BPG2 (GTP-binding protein BRASSINAZOLE INSENSITIVE PALE GREEN 2, chloroplastic), Arabidopsis thaliana

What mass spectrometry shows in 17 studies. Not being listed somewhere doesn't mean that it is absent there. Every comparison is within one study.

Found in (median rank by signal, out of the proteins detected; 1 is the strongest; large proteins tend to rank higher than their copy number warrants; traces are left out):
- shoot: no. 2500 of 5200 (2 studies, 2300 to 2600)
- seedling: no. 3000 of 5600 (8 studies, middle half 2000 to 3200)
- whole plant: no. 4400 of 8500 (2 studies, 2400 to 6400)

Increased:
- imbibed (48 h) vs after-ripened seeds, monosomal fraction [seeds of Arabidopsis thaliana accession Col-0]: 11-fold (n=3)
- clpc1 mutant vs wild type [seedlings of Arabidopsis thaliana Col-0]: 2.2-fold (n=3)

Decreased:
- 96 h white light vs 0 h (etiolated) [whole seedlings of Arabidopsis thaliana Col-0 grown 3 days in the dark]: 2.1-fold (n=3)
- 150 mM NaCl for 2 days vs untreated, in Col-0 [seedlings of Arabidopsis thaliana Col-0]: 2.5-fold (n=3)
- snap33-1 mutant vs wild type [12-day-old Arabidopsis thaliana seedlings]: 1.5-fold (n=3)
- nitrogen starvation vs control with nitrogen, in atg5 knockout [Arabidopsis thaliana plants]: 2.1-fold (n=4)
- nitrogen starvation vs control with nitrogen, in atg7 knockout [Arabidopsis thaliana plants]: 1.8-fold (n=4)

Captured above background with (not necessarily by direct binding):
- AtGRP7 RNA-bait pull-down vs empty beads [pull-downs with beads from nucleoplasmic protein extract of Arabidopsis thaliana]: 2.8-fold (n=4)
- AtGRP7 RNA bait pull-down vs empty beads [AtGRP7 RNA-bait pull-downs from nuclear protein extract of Arabidopsis thaliana seedlings vs empty-bead pull-downs from nuclear protein extract of Arabidopsis thaliana seedlings]: 40-fold (n=4)
- pri-miR159a stem-loop RNA pull-down vs empty beads [streptavidin bead pull-downs of nucleoplasmic extracts from aerial parts of 14-day-old Arabidopsis thaliana Col-0 plants]: 29-fold (n=4)